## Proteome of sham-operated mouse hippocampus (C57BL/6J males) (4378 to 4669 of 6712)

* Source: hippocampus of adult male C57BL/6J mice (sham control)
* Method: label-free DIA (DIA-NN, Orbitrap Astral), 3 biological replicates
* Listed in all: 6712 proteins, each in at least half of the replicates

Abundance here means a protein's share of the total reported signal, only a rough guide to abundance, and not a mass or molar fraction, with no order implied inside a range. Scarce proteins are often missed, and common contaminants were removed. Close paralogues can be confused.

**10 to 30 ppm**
gene	name
Aaas	Aladin
Aasdhppt	L-aminoadipate-semialdehyde dehydrogenase-phosphopantetheinyl transferase
Abcb10	ATP-binding cassette sub-family B member 10, mitochondrial
Abtb3	Ankyrin repeat- and BTB/POZ domain-containing protein 3
Acbd5	Acyl-CoA-binding domain-containing protein 5
Actl6a	Actin-like protein 6A
Acvr1b	Activin receptor type-1B
Adcy3	Adenylate cyclase type 3
Afm	Afamin
Agbl4	Cytosolic carboxypeptidase 6
Agt	Angiotensinogen
Agtpbp1	Cytosolic carboxypeptidase 1
Ahi1	Jouberin
Akap7	A-kinase anchor protein 7 isoform alpha
Als2	Alsin
Ankh	Mineralization regulator ANKH
Ankrd34b	Ankyrin repeat domain-containing protein 34B
Ankrd63	Ankyrin repeat domain-containing protein 63
Apoh	Beta-2-glycoprotein 1
Arc	Activity-regulated cytoskeleton-associated protein
Arfgap3	ADP-ribosylation factor GTPase-activating protein 3
Arhgdib	Rho GDP-dissociation inhibitor 2
Arih2	E3 ubiquitin-protein ligase ARIH2
Arl10	ADP-ribosylation factor-like protein 10
Arrb2	Beta-arrestin-2
Asph	Aspartyl/asparaginyl beta-hydroxylase
Ate1	Arginyl-tRNA--protein transferase 1
Atg2a	Autophagy-related protein 2 homolog A
B3gat3	Galactosylgalactosylxylosylprotein 3-beta-glucuronosyltransferase 3
Babam1	BRISC and BRCA1-A complex member 1
Brap	BRCA1-associated protein
Casp3	Caspase-3
Castor2	Cytosolic arginine sensor for mTORC1 subunit 2
Cav1	Caveolin-1
Cblb	E3 ubiquitin-protein ligase CBL-B
Cd63	CD63 antigen
Cdc16	Cell division cycle protein 16 homolog
Cdc27	Cell division cycle protein 27 homolog
Cdk11b	Cyclin-dependent kinase 11B
Cdk9	Cyclin-dependent kinase 9
Cfap418	Cilia- and flagella-associated protein 418
Churc1	Protein Churchill
Ciao2b	Cytosolic iron-sulfur assembly component 2B
Cnnm1	Metal transporter CNNM1
Commd3	COMM domain-containing protein 3
Cptp	Ceramide-1-phosphate transfer protein
Crhbp	Corticotropin-releasing factor-binding protein
Cry2	Cryptochrome-2
Csdc2	Cold shock domain-containing protein C2
Cstf1	Cleavage stimulation factor subunit 1
Cstf2t	Cleavage stimulation factor subunit 2 tau variant
Ctr9	RNA polymerase-associated protein CTR9 homolog
Ctsf	Cathepsin F
Ctu2	Cytoplasmic tRNA 2-thiolation protein 2
Cuedc2	CUE domain-containing protein 2
Cuta	Protein CutA
Daglb	Diacylglycerol lipase-beta
Dapk1	Death-associated protein kinase 1
Dcaf11	DDB1- and CUL4-associated factor 11
Dgkd	Diacylglycerol kinase delta
Dhps	Deoxyhypusine synthase
Dkk3	Dickkopf-related protein 3
Dtnb	Dystrobrevin beta
Ears2	Nondiscriminating glutamyl-tRNA synthetase EARS2, mitochondrial
Ebp	3-beta-hydroxysteroid-Delta(8),Delta(7)-isomerase
Eef1e1	Eukaryotic translation elongation factor 1 epsilon-1
Eefsec	Selenocysteine-specific elongation factor
Eepd1	Endonuclease/exonuclease/phosphatase family domain-containing protein 1
Egln1	Egl nine homolog 1
Ehd2	EH domain-containing protein 2
Elmod1	ELMO domain-containing protein 1
Emc10	ER membrane protein complex subunit 10
Emc4	ER membrane protein complex subunit 4
Eml4	Echinoderm microtubule-associated protein-like 4
Entpd1	Ectonucleoside triphosphate diphosphohydrolase 1
Erbin	Erbin
Exoc6	Exocyst complex component 6
Fam91a1	Protein FAM91A1
Far1	Fatty acyl-CoA reductase 1
Fbxo21	F-box only protein 21
Fbxo42	F-box only protein 42
Ferry3	FERRY endosomal RAB5 effector complex subunit 3
Fgd4	FYVE, RhoGEF and PH domain-containing protein 4
Fgfr1	Fibroblast growth factor receptor 1
Flrt2	Leucine-rich repeat transmembrane protein FLRT2
Fmod	Fibromodulin
Fryl	FRY like transcription coactivator
Gabarap	Gamma-aminobutyric acid receptor-associated protein
Gabra4	Gamma-aminobutyric acid receptor subunit alpha-4
Gale	UDP-glucose 4-epimerase
Galns	N-acetylgalactosamine-6-sulfatase
Gba1	Lysosomal acid glucosylceramidase
Gdap2	Ganglioside-induced differentiation-associated protein 2
Gid8	Glucose-induced degradation protein 8 homolog
Gnl2	Nucleolar GTP-binding protein 2
Gnl3	Guanine nucleotide-binding protein-like 3
Golga3	Golgin subfamily A member 3
Gpkow	G-patch domain and KOW motifs-containing protein
Gprasp1	G-protein coupled receptor-associated sorting protein 1
Grik3	Glutamate receptor ionotropic, kainate 3
Grip1	Glutamate receptor-interacting protein 1
Gstm2	Glutathione S-transferase Mu 2
Gtf2f1	General transcription factor IIF subunit 1
Hbat1	Alpha-globin
Hbs1l	HBS1-like protein
Hdac1	Histone deacetylase 1
Hivep2	Transcription factor HIVEP2
Hlcs	Biotin--protein ligase
Hrg	Histidine-rich glycoprotein
Hs2st1	Heparan sulfate 2-O-sulfotransferase 1
Htra1	Serine protease HTRA1
Igf2r	Cation-independent mannose-6-phosphate receptor
Ipcef1	Interactor protein for cytohesin exchange factors 1
Irs2	Insulin receptor substrate 2
Itga1	Integrin alpha-1
Itgb5	Integrin beta-5
Jam2	Junctional adhesion molecule B
Jmy	Junction-mediating and -regulatory protein
Kcnj13	Inward rectifier potassium channel 13
Kcnq3	Potassium voltage-gated channel subfamily KQT member 3
Kif13b	Kinesin family member 13B
Kif3c	Kinesin-like protein KIF3C
Kpna6	Importin subunit alpha-7
L1Md-Tf29	L1 transposable element RRM domain-containing protein
Larp4	La-related protein 4
Ldb1	LIM domain-binding protein 1
Lemd3	Inner nuclear membrane protein Man1
Lrfn4	Leucine-rich repeat and fibronectin type-III domain-containing protein 4
Ly75	Lymphocyte antigen 75
Map4k3	Mitogen-activated protein kinase kinase kinase kinase 3
Mapk8ip2	C-Jun-amino-terminal kinase-interacting protein 2
Mapkap1	Target of rapamycin complex 2 subunit MAPKAP1
Mapkapk2	MAP kinase-activated protein kinase 2
Mb21d2	Nucleotidyltransferase MB21D2
Mcat	Malonyl-CoA-acyl carrier protein transacylase, mitochondrial
Mdga2	MAM domain-containing glycosylphosphatidylinositol anchor protein 2
Med4	Mediator of RNA polymerase II transcription subunit 4
Mef2d	Myocyte-specific enhancer factor 2D
Mfap1a/Mfap1b	Microfibrillar-associated protein 1A
Mia2	Melanoma inhibitory activity protein 2
Mia3	Transport and Golgi organization protein 1 homolog
Micall1	MICAL-like protein 1
Mief1	Mitochondrial dynamics protein MID51
Mmp17	Matrix metalloproteinase-17
Mob1b/Mob1a	MOB kinase activator 1B
Mob2	MOB kinase activator 2
Mocs3	Adenylyltransferase and sulfurtransferase MOCS3
Mon1a	Vacuolar fusion protein MON1 homolog A
Mrpl14	Large ribosomal subunit protein uL14m
Mrpl16	Large ribosomal subunit protein uL16m
Mrpl2	Large ribosomal subunit protein uL2m
Mrpl23	Large ribosomal subunit protein uL23m
Mrpl27	Large ribosomal subunit protein bL27m
Mrpl43	Large ribosomal subunit protein mL43
Mrpl44	Large ribosomal subunit protein mL44
Mrps24	Small ribosomal subunit protein uS3m
Mrps30	Large ribosomal subunit protein mL65
Mrps9	Small ribosomal subunit protein uS9m
Msmo1	Methylsterol monooxygenase 1
Mterf2	Transcription termination factor 2, mitochondrial
Mtpap	Poly(A) RNA polymerase, mitochondrial
Mtres1	Mitochondrial transcription rescue factor 1
Myo1b	Unconventional myosin-Ib
Myo7a	Unconventional myosin-VIIa
Nars2	Asparaginyl-tRNA synthetase
Nasp	Nuclear autoantigenic sperm protein
Ncbp2as2	Ncbp2 antisense 2 (head to head)
Necab1	N-terminal EF-hand calcium-binding protein 1
Nectin2	Nectin-2
Nova1	RNA-binding protein Nova-1
Npl	N-acetylneuraminate lyase
Nrip3	Nuclear receptor-interacting protein 3
Nudcd2	NudC domain-containing protein 2
Nup107	Nuclear pore complex protein Nup107
Nup37	Nucleoporin Nup37
Nyap2	Neuronal tyrosine-phosphorylated phosphoinositide-3-kinase adapter 2
Ophn1	Oligophrenin-1
Orm1	Alpha-1-acid glycoprotein 1
Osbpl11	Oxysterol-binding protein-related protein 11
Osbpl9	Oxysterol-binding protein-related protein 9
Ostc	Oligosaccharyltransferase complex subunit OSTC
Oxa1l	Mitochondrial inner membrane protein OXA1L
P2rx7	P2X purinoceptor 7
Pak5	Serine/threonine-protein kinase PAK 5
Panx2	Pannexin-2
Pars2	Probable proline--tRNA ligase, mitochondrial
Pcdhga4	Protocadherin gamma-A4
Pcid2	PCI domain-containing protein 2
Pcif1	mRNA (2'-O-methyladenosine-N(6)-)-methyltransferase
Pcnx1	Pecanex-like protein 1
Pef1	Peflin
Pex1	Peroxisomal ATPase PEX1
Pgk2	Phosphoglycerate kinase 2
Pgpep1	Pyroglutamyl-peptidase 1
Phactr2	Phosphatase and actin regulator
Pigt	GPI-anchor transamidase component PIGT
Plek	Pleckstrin
Plpp6	Polyisoprenoid diphosphate/phosphate phosphohydrolase PLPP6
Plxdc2	Plexin domain-containing protein 2
Pofut2	GDP-fucose protein O-fucosyltransferase 2
Poldip3	Polymerase delta-interacting protein 3
Polr1c	DNA-directed RNA polymerases I and III subunit RPAC1
Polr2l	DNA-directed RNA polymerases I, II, and III subunit RPABC5
Ppie	Peptidyl-prolyl cis-trans isomerase E
Ppil3	Peptidyl-prolyl cis-trans isomerase-like 3
Ppp1r1a	Protein phosphatase 1 regulatory subunit 1A
Prcp	Lysosomal Pro-X carboxypeptidase
Prex2	Phosphatidylinositol 3,4,5-trisphosphate-dependent Rac exchanger 2 protein
Prkg1	cGMP-dependent protein kinase 1
Prkra	Interferon-inducible double-stranded RNA-dependent protein kinase activator A
Prrc2b	Protein PRRC2B
Psmd10	26S proteasome non-ATPase regulatory subunit 10
Psmg1	Proteasome assembly chaperone 1
Ptgfrn	Prostaglandin F2 receptor negative regulator
Ptprk	Receptor-type tyrosine-protein phosphatase kappa
Rasgef1a	RasGEF domain family, member 1A
Rbck1	RanBP-type and C3HC4-type zinc finger-containing protein 1
Rbm26	RNA-binding protein 26
Rdh13	Retinol dehydrogenase 13
Retreg3	Reticulophagy regulator 3
Rfk	Riboflavin kinase
Rftn1	Raftlin
Rgs20	Regulator of G-protein signaling 20
Rmc1	Regulator of MON1-CCZ1 complex
Rprd1b	Regulation of nuclear pre-mRNA domain-containing protein 1B
Rtn4rl2	Reticulon-4 receptor-like 2
Rufy1	RUN and FYVE domain-containing protein 1
Rundc3b	RUN domain-containing protein 3B
Safb2	Scaffold attachment factor B2
Scfd2	Sec1 family domain-containing protein 2
Scyl1	N-terminal kinase-like protein
Sec14l1	SEC14-like protein 1
Sec23b	Protein transport protein Sec23B
Sec62	Translocation protein SEC62
Sema4d	Semaphorin-4D
Sh3bp1	SH3 domain-binding protein 1
Slc4a2	Anion exchange protein 2
Snx17	Sorting nexin-17
Snx32	Sorting nexin-32
Snx7	Sorting nexin-7
Sorbs3	Vinexin
Sowaha	Ankyrin repeat domain-containing protein SOWAHA
Spast	Spastin
Spcs3	Signal peptidase complex subunit 3
Spred1	Sprouty-related, EVH1 domain-containing protein 1
Spry2	Protein sprouty homolog 2
Srp9	Signal recognition particle 9 kDa protein
Stat5b	Signal transducer and activator of transcription 5B
Stk38l	Serine/threonine-protein kinase 38-like
Stx17	Syntaxin-17
Stx4	Syntaxin-4
Supt6h	Transcription elongation factor SPT6
Syt13	Synaptotagmin-13
Tapt1	Transmembrane anterior posterior transformation protein 1
Tax1bp3	Tax1-binding protein 3
Tbce	Tubulin-specific chaperone E
Tgm4	Protein-glutamine gamma-glutamyltransferase 4
Thoc5	THO complex subunit 5 homolog
Thra	Thyroid hormone receptor alpha
Tiam1	Rho guanine nucleotide exchange factor TIAM1
Timmdc1	Complex I assembly factor TIMMDC1, mitochondrial
Tmem178b	Transmembrane protein 178B
Tmem201	Transmembrane protein 201
Tmem230	Transmembrane protein 230
Tmem87a	Transmembrane protein 87A
Tnpo1	Transportin-1
Top3b	DNA topoisomerase 3-beta-1
Tpd52l1	Tumor protein D53
Tpmt	Thiopurine S-methyltransferase
Trip12	E3 ubiquitin-protein ligase TRIP12
Trmt112	Multifunctional methyltransferase subunit TRM112-like protein
Ttbk2	Tau-tubulin kinase 2
Tubgcp3	Gamma-tubulin complex component 3
Tusc3	Dolichyl-diphosphooligosaccharide--protein glycosyltransferase subunit TUSC3
Ubash3b	Ubiquitin-associated and SH3 domain-containing protein B
Ube2g1	Ubiquitin-conjugating enzyme E2 G1
Ubl7	Ubiquitin-like protein 7
Ubp1	Upstream-binding protein 1
Ubr2	E3 ubiquitin-protein ligase UBR2
Uevld	Ubiquitin-conjugating enzyme E2 variant 3
Ulk3	Serine/threonine-protein kinase ULK3
Usp19	Ubiquitin carboxyl-terminal hydrolase 19
Vamp4	Vesicle-associated membrane protein 4
Vasp	Vasodilator-stimulated phosphoprotein
Vldlr	Very low-density lipoprotein receptor
Wasf2	Actin-binding protein WASF2
Washc1	WASH complex subunit 1
Wdr6	tRNA (34-2'-O)-methyltransferase regulator WDR6
Zbtb16	Zbtb16 protein
Zfyve9	Zinc finger FYVE domain-containing protein
Zmat2	Zinc finger matrin-type protein 2
Zmym3	Zinc finger MYM-type protein 3